**Zc3h4 (Zinc finger CCCH-type containing 4), Rattus norvegicus**

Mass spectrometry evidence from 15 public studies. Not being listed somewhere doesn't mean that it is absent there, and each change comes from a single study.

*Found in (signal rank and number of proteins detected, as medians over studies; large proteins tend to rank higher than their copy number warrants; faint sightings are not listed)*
PC12 cells: #520 of 3900 (1 study)
R28 cells: #1400 of 4200 (1 study)
heart primordium: #1900 of 7200 (1 study)
primitive heart tube: #2200 of 7100 (1 study)
thymus: #1700 of 3800 (1 study)
INS-1E cells: #3600 of 10000 (1 study)
cultured neuronal cells: #3000 of 6300 (1 study)
spermatids: #2700 of 4200 (1 study)
neurointermediate lobe of pituitary: #3600 of 7400 (2 studies, 3300 to 3900)
spermatocytes: #2900 of 4300 (1 study)
bone marrow mesenchymal stromal cells: #3800 of 7300 (1 study)
NR8383 cells: #3800 of 6000 (1 study)
kidney: #4500 of 7600 (2 studies, 4000 to 5000)
kidney tubules: #4100 of 5900 (1 study)

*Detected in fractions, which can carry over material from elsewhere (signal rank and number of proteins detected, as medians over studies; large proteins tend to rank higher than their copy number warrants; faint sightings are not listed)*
INS-1E cells, nucleus: #740 of 9300 (1 study)
INS-1E cells, membranes: #2400 of 9300 (1 study)

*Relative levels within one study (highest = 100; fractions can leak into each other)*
fractions of INS-1E cells: nucleus 100, membranes 14, whole 8, cytoplasm 2

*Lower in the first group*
3 days of differentiation vs undifferentiated myoblasts, in membrane-enriched fraction of rat L6 myoblast cell line differentiated into myotubes: 1.4x (n=3)
7-day myotubes vs undifferentiated myoblasts, in membrane-enriched fraction of rat L6 myoblast cell line differentiated into myotubes: 1.4x (n=3)

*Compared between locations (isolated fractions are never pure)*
cytoplasm vs total lysate, in Rattus norvegicus INS-1E cells: 4.3x lower (n=3)
nucleus vs total lysate, in Rattus norvegicus INS-1E cells: 12x higher (n=3)